Homo sapiens SSBP3 – Single-stranded DNA-binding protein 3

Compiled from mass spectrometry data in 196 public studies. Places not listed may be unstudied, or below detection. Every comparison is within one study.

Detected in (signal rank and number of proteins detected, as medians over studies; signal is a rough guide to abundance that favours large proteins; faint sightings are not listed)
hESC-derived organoids | #1200 of 7200 (1 study)
HEL cells | #1100 of 5500 (1 study)
induced neurons | #1200 of 5900 (3 studies, 890 to 6000)
stem cell-derived islets | #1200 of 4700 (1 study)
neural progenitor cells | #1700 of 6500 (2 studies, 1100 to 2300)
neurons | #1600 of 5800 (1 study)
neural stem cells | #2000 of 8400 (2 studies)
iPSC-derived midbrain progenitor cells | #1800 of 6700 (1 study)
LUHMES cells | #1500 of 4700 (2 studies, 1400 to 1700)
T-ALL cells | #2200 of 7500 (1 study)
OCI cells | #1400 of 2600 (1 study)
iPSC-derived cardiomyocyte differentiation culture | #1800 of 4400 (1 study)
double-positive cells | #2000 of 5800 (1 study)
iPSC-derived cardiac cells | #2300 of 6800 (1 study)
iPSC-derived dopaminergic neurons | #2600 of 8800 (1 study)
ALL-SIL cells | #1600 of 3300 (1 study)
kidney organoids | #1700 of 3500 (1 study)
UT-7 cells | #2300 of 5900 (1 study)
VCaP cells | #2500 of 7100 (1 study)
hematopoietic stem cells | #1800 of 3500 (1 study)
embryonic stem cells | #3000 of 9000 (3 studies, 2900 to 4800)
mobilized peripheral blood CD34+ cells | #2900 of 8300 (1 study)
D283 Med cells | #3100 of 9600 (1 study)
cerebral organoids | #2700 of 7200 (4 studies, 1300 to 4400)
Merkel cell carcinoma xenograft tumor (Homo sapiens with Mus musculus) | #3400 of 11000 (1 study)
HPB-ALL cells | #1900 of 3200 (1 study)
HD-MB03 cells | #2300 of 4300 (2 studies, 1900 to 2600)
iPSC-derived cardiomyocytes | #3200 of 8500 (2 studies, 3100 to 3300)
iPS cells | #2900 of 6700 (2 studies, 2300 to 3500)
K562 cells | #3000 of 7000 (14 studies, middle half 2700 to 3400)
A2780 cells | #3100 of 7600 (2 studies, 1700 to 4600)
SK-N-BE(2)-C cells | #2500 of 4700 (1 study)
imBMEP-A cells | #2200 of 3500 (1 study)
brainstem organoids | #2000 of 3000 (1 study)
SH-SY5Y cells | #3300 of 7500 (9 studies, middle half 2900 to 3900)
cortical organoids | #2900 of 6100 (1 study)
HSB-2 cells | #2200 of 3300 (1 study)
telencephalic organoids | #2900 of 5900 (1 study)
HEK293T cells | #3500 of 8500 (7 studies, 2800 to 6900)
SET-2 cells | #2900 of 5900 (1 study)
LOUCY cells | #2300 of 3600 (1 study)
P12-ICHIKAWA cells | #2200 of 3300 (1 study)
pluripotent stem cell-derived neurons | #2500 of 4100 (1 study)
OV231 cells | #3300 of 7200 (1 study)
cardiac organoids | #2400 of 3700 (1 study)
embryoid bodies | #3400 of 7200 (1 study)
HEL92.1.7 cells | #3100 of 5800 (1 study)
MEG-01 cells | #3500 of 7400 (1 study)
KG-1 cells | #3200 of 6000 (1 study)
ME-1 cells | #3100 of 5800 (1 study)
SK-N-BE(2) cells | #3300 of 6600 (2 studies, 3300 to 3400)
BeWo b30 cells | #2600 of 4000 (1 study)
lymphoma cell lines | #4000 of 9100 (1 study)
prostate cancer cells | #4200 of 9600 (1 study)
iPSC-derived neurons | #3600 of 6900 (3 studies, 2200 to 4500)
NCI-H660 cells | #4200 of 9500 (1 study)
OV81.2 cells | #3700 of 7200 (1 study)
Jurkat cells | #3900 of 7600 (6 studies, 2400 to 5300)
BE(2)-C cells | #3900 of 7400 (1 study)
NB1 cells | #4200 of 8300 (2 studies, 3800 to 4500)
leukemic stem/progenitor cells | #4000 of 7800 (1 study)
HAP1 cells | #3700 of 6700 (2 studies, 2800 to 4600)
SK-N-BE(2) cells (Homo sapiens with Human alphaherpesvirus 3) | #3400 of 5600 (1 study)
LNCaP cells | #4300 of 8800 (1 study)
induced pluripotent stem cells | #4000 of 7600 (10 studies, middle half 3800 to 5000)
Ramos cells | #3100 of 4500 (1 study)
THP-1 cells | #3500 of 5800 (2 studies, 3100 to 3900)
HEK293 cells | #4000 of 7400 (10 studies, middle half 3700 to 4300)
medulloblastoma | #4200 of 7700 (2 studies, 4100 to 4300)
BT-549 cells | #4000 of 7000 (1 study)
EBC-1 cells | #4000 of 7100 (1 study)
medulloblastoma tumor | #4400 of 8300 (1 study)
IMR-90 cells | #4200 of 7500 (1 study)
peripheral blood leukemia cells | #3700 of 5800 (1 study)
iPSC-derived astrocytes | #3600 of 5200 (1 study)
U-937 cells | #3800 of 5800 (3 studies, 1900 to 3800)
naive T cells | #3600 of 5400 (1 study)
OVCAR-3 cells | #4700 of 8700 (2 studies, 4300 to 5000)
SW620 cells | #4300 of 7200 (2 studies, 3400 to 5100)
BT-474 cells | #4500 of 8000 (2 studies, 3200 to 5700)
Kasumi-1 cells | #3900 of 5900 (1 study)
LPS141 cells | #4100 of 6600 (1 study)
pluripotent stem cells | #3900 of 5600 (1 study)
MOLT-4 cells | #4100 of 6100 (1 study)
H441 cells | #4600 of 7700 (2 studies, 4300 to 4900)
Ewing sarcoma cells | #4500 of 7300 (1 study)
GSC456 glioblastoma stem cells | #4400 of 7000 (1 study)
mammary xenograft tumor (Homo sapiens with Mus musculus) | #4800 of 8100 (1 study)
umbilical vein endothelial cells | #4400 of 6500 (1 study)
U1 cells (Homo sapiens with Human immunodeficiency virus 1) | #4300 of 6400 (1 study)
ovarian tumor | #4900 of 8100 (2 studies, 4600 to 5100)
SEM cells | #4900 of 8100 (1 study)
lentoid bodies | #5100 of 8700 (1 study)
MCF-7 cells | #4600 of 7000 (4 studies, 3100 to 5100)
PSN1 cells | #5200 of 8900 (1 study)
A375 cells | #4800 of 7400 (2 studies, 4700 to 4900)
Huh7 cells (Homo sapiens with Severe acute respiratory syndrome coronavirus 2) | #4900 of 7600 (1 study)
293T cells | #4900 of 7600 (1 study)
T47D cells | #4600 of 6900 (1 study)
Huh7 cells | #4900 of 7600 (3 studies, 3500 to 6700)
293T cells (Homo sapiens with Severe acute respiratory syndrome coronavirus 2) | #4900 of 7600 (1 study)
mesangial cells | #4700 of 6800 (1 study)
iPSC-derived astrocytes (Homo sapiens with JC polyomavirus) | #5000 of 7600 (1 study)
iPSC-derived neuronal cells | #5100 of 7600 (1 study)
HUVEC | #5500 of 8900 (2 studies, 5200 to 5900)
HT-29 cells | #5500 of 8600 (2 studies, 5100 to 5800)
breast | #5100 of 7300 (1 study)
cancer cell lines | #5100 of 7300 (1 study)
SW480 cells | #5300 of 7900 (1 study)
lung endothelial cells | #5600 of 8500 (1 study)
HMy2.C1R cells | #5300 of 7700 (1 study)
HT-1080 cells | #5700 of 8900 (1 study)
trophectoderm-like cells | #5600 of 8600 (1 study)
iPSC-derived macrophages | #5800 of 9100 (1 study)
head and neck squamous cell carcinoma tumor | #5900 of 9200 (1 study)
HCT116 cells | #5700 of 8300 (3 studies, 5000 to 5800)
kidney endothelial cells | #5800 of 8500 (1 study)
liver endothelial cells | #5800 of 8400 (1 study)
aortic endothelial cells | #5900 of 8600 (1 study)

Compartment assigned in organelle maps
nucleus | NCI-H1975 cells, NCI-H2009 cells, Flp-In 293 cells, SGBS preadipocytes, iNeurons

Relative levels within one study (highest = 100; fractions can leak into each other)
bone cancer cell lines 100, haematopoietic and lymphoid cancer cell lines 66, autonomic ganglia cancer cell lines 50, soft tissue cancer cell lines 48, down to pleura cancer cell lines 12
embryoid bodies 100, induced pluripotent stem cells 75, foreskin fibroblasts 25
UT-7 cells 100, SET-2 cells 62, ME-1 cells 55, KG-1 cells 54, down to MM6 cells 4
ALL-SIL cells 100, DND-41 cells 89, CCRF-HSB-2 cells 85, HPB-ALL cells 79, down to MHH-CALL-3 cells 11
Jurkat cells 100, HEK293T cells 73, SK-N-AS cells 53, CAL-33 cells 39
fractions of neural stem cells: nucleus 100, whole 53, cytosol 46
MOLM-16 cells 100, K562 cells 67, NOMO-1 cells 11

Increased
primary B cells isolated from human peripheral blood and cultured | EBV infection (14 days) vs uninfected | 1.7-fold (n=3)
primary B cells isolated from human peripheral blood and cultured | EBV infection (28 days) vs uninfected | 2.3-fold (n=3)
human CHLA-10 Ewing sarcoma cells with doxycycline-inducible EWSR1-FLI1 shRNA | doxycycline-induced EWSR1-FLI1 knockdown vs untreated | 1.9-fold (n=3)
human CHLA-25 Ewing sarcoma cells with doxycycline-inducible EWSR1-ERG shRNA | doxycycline-induced EWSR1-ERG knockdown vs untreated | 1.5-fold (n=3)
10-week cortical organoids differentiated from human induced pluripotent stem cells vs human induced pluripotent stem cells (UCLiOO017-A-1 line) | cortical organoids (IDMA medium) vs undifferentiated iPSCs | 2-fold (n=3)
human neural stem cells differentiated in culture for 14 days vs human neural stem cells in culture | 14 days of differentiation (PBS) vs undifferentiated | 1.6-fold (n=3)
human EW-3 Ewing sarcoma cells with doxycycline-inducible EWSR1-ERG shRNA | doxycycline-induced EWSR1-ERG knockdown vs untreated | 2-fold (n=3)
laser-microdissected epithelial cells from human fallopian tube lesions and high-grade serous carcinoma | invasive carcinoma vs FOXJ1-negative epithelium | 1.8-fold (n=6)
human HCCLM3 hepatocellular carcinoma cells | TGFB1 (10 ng/mL, 48 h) vs untreated | quantified only in TGFB1 (n=3)
human hematopoietic stem cells cultured ex vivo | day 11 vs day 7 of culture | 2.1-fold (n=4)
human HFFF-TERT fibroblasts | MG132 (from 2 h after infection) vs no MG132, in vaccinia virus infection at 12 h | 1.4-fold (n=3)
human Huh7 hepatoma cells | MERS-CoV infection (24 h) vs mock | 1.5-fold (n=3)
H9 human embryonic stem cells differentiating into induced neurons by NGN2 induction | day 2 vs day 0 of neuronal differentiation | 1.9-fold (n=2)
H9 human embryonic stem cells differentiating into induced neurons by NGN2 induction | day 4 vs day 0 of neuronal differentiation | 1.7-fold (n=2)
H9 human embryonic stem cells differentiating into induced neurons by NGN2 induction | day 6 vs day 0 of neuronal differentiation | 2.6-fold (n=2)
H9 human embryonic stem cells differentiating into induced neurons by NGN2 induction | day 8 vs day 0 of neuronal differentiation | 4.5-fold (n=2); this study has 2 more such comparisons
human iPSC-derived NGN2-induced glial-free excitatory neurons (igNeurons) differentiated from iPSCs | 9 days of differentiation vs undifferentiated iPSCs | 1.5-fold (n=3)
human induced pluripotent stem cells 201B7 vs human dermal fibroblasts HDF1388 in culture | iPSC 201B7 vs parental dermal fibroblasts | quantified only in iPSC (n=3)
human KOLF2.1J iPSCs differentiated into neurons in culture | day 3 of neuronal differentiation vs undifferentiated iPSCs | 2.3-fold (n=5)
human KOLF2.1J iPSCs differentiated into neurons in culture | day 7 of neuronal differentiation vs undifferentiated iPSCs | 1.7-fold (n=5)
primary human kidney proximal tubular epithelial cells (hTECs) expanded in culture | TGF-β for 48 h (samples labelled tgfb_2ug) vs untreated | 1.3-fold (n=3)
human LUHMES cells differentiated towards neurons in culture | day 15 of differentiation vs day 0, wild type | 1.9-fold (n=3)
human LX-2 hepatic stellate cell line lysates | TGF-β1 vs untreated | 2.4-fold (n=6)
human MHH-ES-1 Ewing sarcoma cells with doxycycline-inducible EWSR1-FLI1 shRNA | doxycycline-induced EWSR1-FLI1 knockdown vs untreated | 2-fold (n=3)
human OCI-Ly8 diffuse large B cell lymphoma cells | DOT1L inhibitor plus EZH2 inhibitor vs DMSO | 1.5-fold (n=4)
human PANC-1 pancreatic cancer cells | RMC-7977 (24 h) vs DMSO | 2.3-fold (n=3)
human PANC-1 pancreatic cancer cells | RMC-7977 (168 h) vs DMSO | 2.7-fold (n=3)
human POE Ewing sarcoma cells with doxycycline-inducible EWSR1-FLI1 shRNA | doxycycline-induced EWSR1-FLI1 knockdown vs untreated | 2-fold (n=3)
human RD-ES Ewing sarcoma cells with doxycycline-inducible EWSR1-FLI1 shRNA | doxycycline-induced EWSR1-FLI1 knockdown vs untreated | 1.6-fold (n=3)
human SH-SY5Y neuroblastoma cells | differentiated vs undifferentiated, wild type | 1.8-fold (n=3)
human SK-ES-1 Ewing sarcoma cells with doxycycline-inducible EWSR1-FLI1 shRNA | doxycycline-induced EWSR1-FLI1 knockdown vs untreated | 2.5-fold (n=3)
human pluripotent stem cells differentiating into cerebral organoids | 8 days vs 0 min of differentiation | 1.3-fold (n=4)
human TC-32 Ewing sarcoma cells with doxycycline-inducible EWSR1-FLI1 shRNA | doxycycline-induced EWSR1-FLI1 knockdown vs untreated | 1.9-fold (n=3)
human naive pluripotent stem cells differentiated in 2D culture toward trophectoderm | 2% DMSO vs N2B27 medium without DMSO | 1.8-fold

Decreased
human A375 melanoma cells | riboflavin-deficient vs 1 µM riboflavin medium, 144 h | 1.5-fold (n=5)
primary B cells isolated from human peripheral blood and cultured | EBV infection (2 days) vs uninfected | 1.9-fold (n=3)
human Calu-3 lung adenocarcinoma cells | alpha variant SARS-CoV-2 (7 days) vs not infected | 1.3-fold (n=3)
human HCT116 colorectal cancer cells | BRG1 knockout after 8 months vs early time point | 1.8-fold (n=2)
human HCT-116 colon cancer cells | CB039 (24 h) vs DMSO | 1.6-fold (n=4)
human HCT116 cells with auxin-inducible degron-tagged UPF1 | auxin-induced UPF1 depletion (15 h) vs DMSO | 1.9-fold (n=5)
human HCT116 cells with auxin-inducible degron-tagged UPF1 | auxin-induced UPF1 depletion (18 h) vs DMSO | 2.2-fold (n=5)
human HCT116 cells with auxin-inducible degron-tagged UPF1 | auxin-induced UPF1 depletion (24 h) vs DMSO | 2.6-fold (n=4)
human HEK293T cells | NDUFB10 knockout vs wild type | quantified only in wild type (n=3)
human HEK293T cells | cysteine-free medium vs complete medium (24 h) | 1.5-fold (n=4)
human HEK293T cells | MG132 vs DMSO in complete medium | 2-fold (n=4)
human HEK293T cells | MLN4924 vs DMSO in complete medium | 2.4-fold (n=4)
human HEK293T cells | MG132 vs DMSO in cysteine-free medium | 1.5-fold (n=4)
human HEK293T cells | MLN4924 vs DMSO in cysteine-free medium | 2.8-fold (n=4)
human HT29 colorectal cancer cells | PHD2 and GSTP1 double knockout vs control | 1.6-fold (n=3)
NP-40-soluble fraction of human IMR90 lung fibroblasts | replicative senescent vs proliferative, both ATP-supplemented | 1.9-fold (n=4)
total lysate of human IMR90 lung fibroblasts | replicative senescent vs proliferative | 1.8-fold (n=4)
proliferative early-passage human IMR90 lung fibroblasts | DMAG-17 (3 days) vs untreated | 1.5-fold (n=3)
proliferative early-passage human IMR90 lung fibroblasts | serum starvation (0.01% FBS, 1 day) vs complete medium | 1.7-fold (n=3)
human IMR90 lung fibroblasts | replicative senescence vs proliferative cells | 1.8-fold (n=4)
human IMR90 lung fibroblasts | replicative senescence vs proliferative | 1.6-fold (n=4)
human IMR90 lung fibroblasts | replicative senescence vs proliferative, both treated with 8 uM Bortezomib for 4 h | 1.7-fold (n=4)
induced hepatocytes differentiated from human iPSCs in culture vs human induced pluripotent stem cells | induced hepatocytes vs iPSCs, both control | 2.4-fold (n=5)
day-12 induced neurons derived from human H9 embryonic stem cells | ATG12 knockout vs wild type | 1.3-fold (n=3)
human iPSC-derived NGN2-induced glial-free excitatory neurons (igNeurons) differentiated from iPSCs | day 15 vs day 9 of differentiation | 1.6-fold (n=3)
human iPSC-derived NGN2-induced glial-free excitatory neurons (igNeurons) differentiated from iPSCs | day 40 neurons vs undifferentiated iPSCs | 2.4-fold (n=3)
human iPSC-derived endothelial cells vs human induced pluripotent stem cells | iPSC-derived endothelial cells (day 21) vs undifferentiated iPSCs | 5.2-fold (n=3)
human induced pluripotent stem cells differentiated into keratinocytes in culture | day 17 of differentiation vs day 0 | 3.1-fold (n=5)
human KOLF2.1J iPSCs differentiated into neurons in culture | day 14 of neuronal differentiation vs undifferentiated iPSCs | 1.9-fold (n=5)
human KOLF2.1J iPSCs differentiated into neurons in culture | day 21 of neuronal differentiation vs undifferentiated iPSCs | 3.7-fold (n=5)
human Ff-I01 iPSCs differentiated into hepatocyte-like cells in 2D culture | day 13 of differentiation vs day 0 iPSCs | 1.5-fold (n=3)
human Ff-I01 iPSCs differentiated into hepatocyte-like cells in 2D culture | day 17 of differentiation vs day 0 iPSCs | 3.4-fold (n=2)
human Ff-I01 iPSCs differentiated into hepatocyte-like cells in 2D culture | day 21 of differentiation vs day 0 iPSCs | 2.1-fold (n=3)
human LNCaP cells grown in charcoal-stripped serum medium | 10 nM R1881 vs ethanol vehicle | 2-fold (n=3)
human LNCaP cells | compound T (48 h) vs DMSO | 3.3-fold (n=3)
human MCF7 breast cancer cells | tamoxifen-resistant (TAMR) vs parental, both serum-starved and unstimulated | 2.1-fold (n=3)
human MIA PaCa-2 pancreatic cancer cells | JPH203 vs untreated | 1.6-fold (n=3)
hSYN1::dTomato-positive cells FACS-sorted from telencephalic organoids grown from human H9 dual reporter stem cells | day 120 vs day 40 in hSYN1::dTomato+ neurons | 2-fold (n=3)
human OVCAR3 ovarian cancer cells | wheldone (1 µM, 24 h) vs DMSO | 1.8-fold (n=3)
human pancreatic ductal adenocarcinoma cells | JWJ-01-306 (3 days) vs DMSO | 1.7-fold (n=3)
human pancreatic ductal adenocarcinoma cells | sotorasib plus JWJ-01-306 vs sotorasib alone (3 days) | 1.9-fold (n=3)
human pancreatic ductal adenocarcinoma cells | JWJ-01-306 (5 days) vs DMSO | 2.8-fold (n=3)
human pancreatic ductal adenocarcinoma cells | sotorasib plus JWJ-01-306 vs sotorasib alone (5 days) | 2.4-fold (n=3)
pancreatic cells differentiated in vitro from human embryonic stem cell line HUES8 | day 59 duct-like organoids vs day 13 pancreatic progenitors | 2.3-fold (n=3)
human PC3 cells | compound T (48 h) vs DMSO | 2.7-fold (n=3)
human PC-3 prostate cancer cells | β-boswellic acid (50 µM, 48 h) vs untreated | 1.7-fold (n=3)
human ReNcell neural stem cells differentiated into neurons | day 18 vs day 0 of neuronal induction, 2D culture | 2.2-fold (n=2)
human induced pluripotent stem cell-derived retinal pigment epithelium monolayers | 12 h after enzymatic dissociation vs undissociated monolayer | 1.4-fold (n=3)
human induced pluripotent stem cell-derived retinal pigment epithelium monolayers | 48 h after enzymatic dissociation vs undissociated monolayer | 1.5-fold (n=3)
PMA-differentiated human THP-1 macrophages | MVA infection (12 h) vs mock-infected (12 h) | 1.5-fold (n=2)
PMA-differentiated human THP-1 macrophages | MVA infection with cytosine arabinoside (12 h) vs mock-infected (12 h) | 1.6-fold (n=2)
human U251 glioblastoma cells under continuous temozolomide treatment | temozolomide for 6 days vs untreated | 1.5-fold (n=5)
human U251 glioblastoma cells under continuous temozolomide treatment | temozolomide for 10 days vs untreated | 1.6-fold (n=5)
human U2OS osteosarcoma cells | Nutlin-3a (24 h) vs DMSO, in parental cells | 1.6-fold (n=10)
human U2OS osteosarcoma cells | Nutlin-3a (24 h) vs DMSO, in RFX7 knock-out cells | 1.8-fold (n=10)
human U937 promonocytic cells | DON vs untreated | 1.4-fold (n=3)
human U937 promonocytic cells | DON plus prostratin vs untreated | 1.7-fold (n=3)
human WI-38 fibroblast cells | aging vs control | 1.6-fold

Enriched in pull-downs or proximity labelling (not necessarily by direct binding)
BioID streptavidin pull-downs of BirA*-GR from human Flp-In T-REx 293 cells vs streptavidin pull-downs of BirA* control from human Flp-In T-REx 293 cells | BirA*-GR pull-down vs BirA* alone, both with dexamethasone | quantified only in GR Dex (n=2)
chromatin immunoprecipitates from doxycycline-induced human H9-TCF7L1 embryonic stem cells | anti-FLAG (FLAG-TCF7L1) pull-down vs IgG control | quantified only in FLAG-TCF7L1 (n=3)
APEX proximity-labelling streptavidin pull-downs from human HEK293 cells expressing mu-opioid receptor | EYA4-APEX vs cytosolic APEX | 25-fold (n=3)
streptavidin pull-downs of biotinylated proteins from human HEK293T cells | N-terminal BirA-PAX3-FOXO1 proximity labelling vs BirA alone | quantified only in N-BirA PAX3-FOXO1 (n=4)
streptavidin pull-downs of biotinylated proteins from human HEK293T cells | C-terminal BirA-PAX3-FOXO1 proximity labelling vs BirA alone | quantified only in C-BirA PAX3-FOXO1 (n=4)
probe-labelled proteins enriched by NeutrAvidin pull-down from human Jurkat cells | probe 5b (2 µM, 1 h) vs DMSO | 5-fold (n=3)
anti-GFP pull-downs from nuclear extracts of human K562 cells | GFP-LSD1 pull-down vs control pull-down | 4.7-fold (n=3)

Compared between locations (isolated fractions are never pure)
Homo sapiens | foreskin fibroblasts vs H9 embryonic stem cells | 2-fold lower (n=3)
Homo sapiens | hiPS cells vs HEK293 cells, both carrying inducible KRAB-dCas9 | 3.1-fold higher (n=3)
Homo sapiens iPSC-derived cortical neurons | neurites vs somata, wild-type ZNF804A | 2.6-fold lower (n=5)
human neural stem cells | nucleus vs whole cell input | 1.8-fold higher (n=4)
human neural stem cells | nucleus vs cytosol | 2.1-fold higher (n=4)
Homo sapiens | hSYN1::dTomato+ neurons vs SOX2::EGFP+ progenitors at day 40 | 1.5-fold higher (n=3)
Homo sapiens | hSYN1::dTomato+ neurons vs SOX2::EGFP+ progenitors at day 60 | 1.3-fold higher (n=3)

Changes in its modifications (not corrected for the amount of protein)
S347 phosphorylation (Q9BWW4): human 59M ovarian cancer cells | CT45 siRNA vs control siRNA, untreated | 1.7-fold lower (n=4)
S347 phosphorylation (Q9BWW4): human cardiac myocytes (HCM) in culture | 10% serum (10 min) vs untreated | 2-fold lower (n=4)
S347 phosphorylation (Q9BWW4): human DLD-1 cells | 10% serum (10 min) vs untreated | 2-fold lower (n=4)
S347 phosphorylation (Q9BWW4): human NCI-H358 lung cancer cells | MRTX1257 (24 h) vs DMSO | 1.4-fold higher (n=4)
S347 phosphorylation (Q9BWW4): human HCT116 cells | Salmonella infection (30 min) vs uninfected | 1.8-fold lower (n=3)
S347 phosphorylation (Q9BWW4): human foreskin fibroblast HFF-1 cells | monkeypox virus infection (24 h) vs mock | 1.9-fold lower (n=5)
S347 phosphorylation (Q9BWW4): human Jurkat T cells | activation for 6 h vs unstimulated | 1.6-fold lower (n=3)
S347 phosphorylation (Q9BWW4): human MIA PaCa-2 pancreatic cancer cells | MRTX1257 (24 h) vs DMSO | 1.3-fold higher (n=4)
S347 phosphorylation (Q9BWW4): human OVCAR5 ovarian cancer cells | cisplatin for 24 h vs untreated, V5 control cells | 2.1-fold higher (n=4)
S347 phosphorylation (Q9BWW4): human OVCAR5 ovarian cancer cells | cisplatin for 24 h vs untreated, V5-CT45 cells | 1.8-fold higher (n=4)
S347 phosphorylation (Q9BWW4): human pluripotent stem cells differentiating into cerebral organoids | 4 days vs 0 min of differentiation | 1.4-fold higher (n=4)
S347 phosphorylation (Q9BWW4): human pluripotent stem cells differentiating into cerebral organoids | 8 days vs 0 min of differentiation | 1.6-fold higher (n=4)
S347 phosphorylation (Q9BWW4): human SW837 colorectal cancer cells | MRTX1257 (24 h) vs DMSO | 1.3-fold higher (n=4)
S355 phosphorylation (Q9BWW4): human MIA PaCa-2 pancreatic cancer cells | MRTX1257 (24 h) vs DMSO | 1.7-fold higher (n=4)
S387 phosphorylation (Q9BWW4): human HaCaT cells | 10% serum (10 min) vs untreated | 8.7-fold lower (n=4)
T360 phosphorylation (Q9BWW4): human BT-474 cells | 10% serum (10 min) vs untreated | 1.7-fold higher (n=4)
T360 phosphorylation (Q9BWW4): human cardiac myocytes (HCM) in culture | 10% serum (10 min) vs untreated | 2.1-fold higher (n=4)
T360 phosphorylation (Q9BWW4): human coronary artery endothelial cells in culture | VEGFA (5 min) vs untreated | quantified only in VEGFA 5 min (n=4)
T360 phosphorylation (Q9BWW4): human coronary artery endothelial cells in culture | VEGFA (15 min) vs untreated | quantified only in VEGFA 15 min (n=4)
T360 phosphorylation (Q9BWW4): human DLD-1 cells | 10% serum (10 min) vs untreated | 2.2-fold higher (n=4)
T360 phosphorylation (Q9BWW4): human NCI-H358 lung cancer cells | MRTX1257 (24 h) vs DMSO | 1.8-fold higher (n=4)
T360 phosphorylation (Q9BWW4): human HaCaT cells | 10% serum (10 min) vs untreated | 1.7-fold higher (n=4)
T360 phosphorylation (Q9BWW4): human Jurkat T cells | activation for 18 h vs unstimulated | 2.2-fold lower (n=3)
T360 phosphorylation (Q9BWW4): human MIA PaCa-2 cells | 10% serum (10 min) vs untreated | 1.8-fold higher (n=4)
T360 phosphorylation (Q9BWW4): human ML-1 cells | 10% serum (10 min) vs untreated | 2.5-fold higher (n=4)
T360 phosphorylation (Q9BWW4): human OVCAR5 ovarian cancer cells | cisplatin for 24 h vs untreated, V5 control cells | 5.7-fold higher (n=4)
T360 phosphorylation (Q9BWW4): human OVCAR5 ovarian cancer cells | cisplatin for 24 h vs untreated, V5-CT45 cells | 9.5-fold higher (n=4)
T360 phosphorylation (Q9BWW4): human skin-derived mast cells cultured from skin | SCF (8 min) vs untreated | 4.4-fold higher (n=3)
T360 phosphorylation (Q9BWW4): human skin-derived mast cells cultured from skin | SCF (30 min) vs untreated | 2.4-fold higher (n=3)
T360 phosphorylation (Q9BWW4): human skin-derived mast cells cultured from foreskin tissue | SCF (8 min) vs untreated | 4.4-fold higher (n=3)
T360 phosphorylation (Q9BWW4): human skin-derived mast cells cultured from foreskin tissue | SCF (30 min) vs untreated | 2.4-fold higher (n=3)
T360 phosphorylation (Q9BWW4): human pluripotent stem cells differentiating into cerebral organoids | 8 days vs 0 min of differentiation | 1.5-fold higher (n=4)